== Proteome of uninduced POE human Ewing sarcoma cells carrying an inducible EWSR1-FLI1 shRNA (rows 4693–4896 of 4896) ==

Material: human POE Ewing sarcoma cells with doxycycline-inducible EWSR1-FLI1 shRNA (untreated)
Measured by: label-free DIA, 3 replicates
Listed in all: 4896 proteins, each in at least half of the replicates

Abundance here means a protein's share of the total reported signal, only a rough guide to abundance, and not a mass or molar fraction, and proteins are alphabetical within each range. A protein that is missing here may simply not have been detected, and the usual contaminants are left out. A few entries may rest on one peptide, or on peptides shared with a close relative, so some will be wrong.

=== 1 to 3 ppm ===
symbol,protein
A1CF,APOBEC1 complementation factor
ALDH6A1,"Methylmalonate-semialdehyde/malonate-semialdehyde dehydrogenase [acylating], mitochondrial"
ALG8,"Dolichyl pyrophosphate Glc1Man9GlcNAc2 alpha-1,3-glucosyltransferase"
ASB6,Ankyrin repeat and SOCS box protein 6
B4GALT5,"Beta-1,4-galactosyltransferase 5"
BACE2,Beta-secretase 2
BAG4,BAG family molecular chaperone regulator 4
C3orf38,Uncharacterized protein C3orf38
CAAP1,Caspase activity and apoptosis inhibitor 1
CKS1B,Cyclin-dependent kinases regulatory subunit 1
CST1,Cystatin-SN
CXXC1,CXXC-type zinc finger protein 1
DAB1,Disabled homolog 1
DHODH,"Dihydroorotate dehydrogenase (quinone), mitochondrial"
DROSHA,Ribonuclease 3
EIF1,Eukaryotic translation initiation factor 1
FOXP4,Forkhead box protein P4
FZD2,Frizzled-2
GABARAP,Gamma-aminobutyric acid receptor-associated protein
GABPB1,GA-binding protein subunit beta-1
GARIN4,Golgi-associated RAB2 interactor protein 4
GEMIN8,Gem-associated protein 8
GFRA2,GDNF family receptor alpha-2
GLCCI1,Glucocorticoid-induced transcript 1 protein
GREB1L,GREB1-like protein
GTF2H4,General transcription factor IIH subunit 4
HIRIP3,HIRA-interacting protein 3
HNRNPA1L2,Heterogeneous nuclear ribonucleoprotein A1-like 2
INPP5B,"Type II inositol 1,4,5-trisphosphate 5-phosphatase"
IRS1,Insulin receptor substrate 1
ITPR1,"Inositol 1,4,5-trisphosphate-gated calcium channel ITPR1"
KCNA2,Potassium voltage-gated channel subfamily A member 2
KCT2,Keratinocyte-associated transmembrane protein 2
KHDC4,KH homology domain-containing protein 4
KIAA1143,Uncharacterized protein KIAA1143
KIF16B,Kinesin-like protein KIF16B
KLF16,Krueppel-like factor 16
LIMD1,LIM domain-containing protein 1
MAD2L1BP,MAD2L1-binding protein
MAP4K2,Mitogen-activated protein kinase kinase kinase kinase 2
MAU2,MAU2 chromatid cohesion factor homolog
MFSD10,Major facilitator superfamily domain-containing protein 10
MSRA,Mitochondrial peptide methionine sulfoxide reductase
MTCL2,Microtubule cross-linking factor 2
MTERF4,"Transcription termination factor 4, mitochondrial"
MTFR1L,Mitochondrial fission regulator 1-like
MTG2,Mitochondrial ribosome-associated GTPase 2
MYH7,Myosin-7
NAA40,N-alpha-acetyltransferase 40
NLGN4X,"Neuroligin-4, X-linked"
NOTCH1,Neurogenic locus notch homolog protein 1
NUDT16,U8 snoRNA-decapping enzyme
OIP5,Protein Mis18-beta
ORMDL1,ORM1-like protein 1
P3H4,Endoplasmic reticulum protein SC65
PAX3,Paired box protein Pax-3
PHF20L1,PHD finger protein 20-like protein 1
POLR2K,"DNA-directed RNA polymerases I, II, and III subunit RPABC4"
PRKCH,Protein kinase C eta type
PRKD3,Serine/threonine-protein kinase D3
PRPF18,Pre-mRNA-splicing factor 18
RAB27A,Ras-related protein Rab-27A
RANBP6,Ran-binding protein 6
RILPL1,RILP-like protein 1
RLF,Zinc finger protein Rlf
RNPC3,RNA-binding region-containing protein 3
RRAGA,Ras-related GTP-binding protein A
RRAGC,Ras-related GTP-binding protein C
SCUBE3,"Signal peptide, CUB and EGF-like domain-containing protein 3"
SETDB1,Histone-lysine N-methyltransferase SETDB1
SIRPB1,Signal-regulatory protein beta-1
SMAD1,Mothers against decapentaplegic homolog 1
SP100,Nuclear autoantigen Sp-100
SP3,Transcription factor Sp3
SP9,Transcription factor Sp9
STRIP2,Striatin-interacting protein 2
SURF1,Surfeit locus protein 1
TAOK3,Serine/threonine-protein kinase TAO3
TCEAL4,Transcription elongation factor A protein-like 4
TCP11L1,T-complex protein 11-like protein 1
THEM4,Acyl-coenzyme A thioesterase THEM4
TLK2,Serine/threonine-protein kinase tousled-like 2
TMED3,Transmembrane emp24 domain-containing protein 3
TMEM131,Transmembrane protein 131
TMEM259,Membralin
TUSC1,Tumor suppressor candidate gene 1 protein
TXN2,"Thioredoxin, mitochondrial"
UBE2E3,Ubiquitin-conjugating enzyme E2 E3
WDR54,WD repeat-containing protein 54
YEATS2,YEATS domain-containing protein 2
ZNF384,Zinc finger protein 384

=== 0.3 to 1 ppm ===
gene,description
ABCC4,ATP-binding cassette sub-family C member 4
ACSF3,"Malonate--CoA ligase ACSF3, mitochondrial"
ADGRA2,Adhesion G protein-coupled receptor A2
AGPAT4,1-acyl-sn-glycerol-3-phosphate acyltransferase delta
AP1S2,AP-1 complex subunit sigma-2
AP5B1,AP-5 complex subunit beta-1
ARHGAP32,Rho GTPase-activating protein 32
ATXN3,Ataxin-3
AZGP1,Zinc-alpha-2-glycoprotein
C1QTNF3,Complement C1q tumor necrosis factor-related protein 3
CADPS2,Calcium-dependent secretion activator 2
CALCRL,Calcitonin gene-related peptide type 1 receptor
CASP9,Caspase-9
CDYL,Chromodomain Y-like protein
CGAS,Cyclic GMP-AMP synthase
CHCHD4,Mitochondrial intermembrane space import and assembly protein 40
CIZ1,Cip1-interacting zinc finger protein
CLEC14A,C-type lectin domain family 14 member A
CLEC16A,Protein CLEC16A
CSGALNACT2,Chondroitin sulfate N-acetylgalactosaminyltransferase 2
CST2,Cystatin-SA
DENND10,DENN domain-containing protein 10
DHRS7,Dehydrogenase/reductase SDR family member 7
DNAJB14,DnaJ homolog subfamily B member 14
DOP1B,Protein DOP1B
DUS1L,tRNA-dihydrouridine(16/17) synthase [NAD(P)(+)]-like
ETV6,Transcription factor ETV6
FAM118A,Protein FAM118A
FAM193A,Protein FAM193A
GINS3,DNA replication complex GINS protein PSF3
GIPC2,PDZ domain-containing protein GIPC2
GLT8D2,Glycosyltransferase 8 domain-containing protein 2
IQCA1L,IQ and AAA domain-containing protein 1-like
JCHAIN,Immunoglobulin J chain
KANSL2,KAT8 regulatory NSL complex subunit 2
KDM6A,Lysine-specific demethylase 6A
LEPROT,Leptin receptor gene-related protein
LRCH2,Leucine-rich repeat and calponin homology domain-containing protein 2
MAST3,Microtubule-associated serine/threonine-protein kinase 3
MAZ,Myc-associated zinc finger protein
MCL1,Induced myeloid leukemia cell differentiation protein Mcl-1
MED4,Mediator of RNA polymerase II transcription subunit 4
MEF2D,Myocyte-specific enhancer factor 2D
MIEF1,Mitochondrial dynamics protein MIEF1
MTFR2,Mitochondrial fission regulator 2
NCOA4,Nuclear receptor coactivator 4
NDE1,Nuclear distribution protein nudE homolog 1
NOS3,Nitric oxide synthase 3
OSTF1,Osteoclast-stimulating factor 1
OTC,"Ornithine transcarbamylase, mitochondrial"
PBLD,Phenazine biosynthesis-like domain-containing protein
PCGF6,Polycomb group RING finger protein 6
PCYOX1L,Prenylcysteine oxidase 1-like
PHKA1,"Phosphorylase b kinase regulatory subunit alpha, skeletal muscle isoform"
PI4K2B,Phosphatidylinositol 4-kinase type 2-beta
PIAS1,E3 SUMO-protein ligase PIAS1
PIAS2,E3 SUMO-protein ligase PIAS2
POC5,Centrosomal protein POC5
PRB3,Basic salivary proline-rich protein 3
PRKAB2,5'-AMP-activated protein kinase subunit beta-2
PSEN1,Presenilin-1
RBPMS,RNA-binding protein with multiple splicing
RC3H1,Roquin-1
RCOR2,REST corepressor 2
REPIN1,DNA-binding protein REPIN1
RFXAP,Regulatory factor X-associated protein
RNF181,E3 ubiquitin-protein ligase RNF181
RRAS2,Ras-related protein R-Ras2
RSBN1,Lysine-specific demethylase 9
SAMD11,Sterile alpha motif domain-containing protein 11
SH3BGRL2,SH3 domain-binding glutamic acid-rich-like protein 2
SHCBP1,SHC SH2 domain-binding protein 1
SLC17A5,Sialin
SLC39A9,Zinc transporter ZIP9
SNX24,Sorting nexin-24
SP2,Transcription factor Sp2
STARD9,StAR-related lipid transfer protein 9
SUPT3H,Transcription initiation protein SPT3 homolog
TAF5L,TAF5-like RNA polymerase II p300/CBP-associated factor-associated factor 65 kDa subunit 5L
TBX3,T-box transcription factor TBX3
TIMM17A,Mitochondrial import inner membrane translocase subunit Tim17-A
TINF2,TERF1-interacting nuclear factor 2
TMEM120B,Transmembrane protein 120B
TMEM39A,Transmembrane protein 39A
TRMT11,tRNA (guanine(10)-N(2))-methyltransferase TRMT11
TRMT5,tRNA (guanine(37)-N(1))-methyltransferase
TYROBP,TYRO protein tyrosine kinase-binding protein
UBE2E2,Ubiquitin-conjugating enzyme E2 E2
UQCC6,Ubiquinol-cytochrome c reductase complex assembly factor 6
VPS26C,Vacuolar protein sorting-associated protein 26C
WASH6P,WAS protein family homolog 6
YAF2,YY1-associated factor 2
ZBTB25,Zinc finger and BTB domain-containing protein 25
ZBTB8OS,Protein archease
ZC2HC1A,Zinc finger C2HC domain-containing protein 1A
ZMIZ2,Zinc finger MIZ domain-containing protein 2
ZNF217,Zinc finger protein 217
ZNF629,Zinc finger protein 629

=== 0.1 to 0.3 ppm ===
gene,name
DENND6A,Protein DENND6A
DHX32,Putative pre-mRNA-splicing factor ATP-dependent RNA helicase DHX32
ERO1B,ERO1-like protein beta
GNG10,Guanine nucleotide-binding protein G(I)/G(S)/G(O) subunit gamma-10
INPP5F,Phosphatidylinositide phosphatase SAC2
KIF18B,Kinesin-like protein KIF18B
RFLNA,Refilin-A
SLC37A3,Sugar phosphate exchanger 3
ST7,Suppressor of tumorigenicity 7 protein
TLK1,Serine/threonine-protein kinase tousled-like 1
TULP3,Tubby-related protein 3
USP30,Ubiquitin carboxyl-terminal hydrolase 30

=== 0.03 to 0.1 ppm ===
gene_name,protein_name
AMY1A,Alpha-amylase 1
IBTK,Inhibitor of Bruton tyrosine kinase
PLEKHA3,Pleckstrin homology domain-containing family A member 3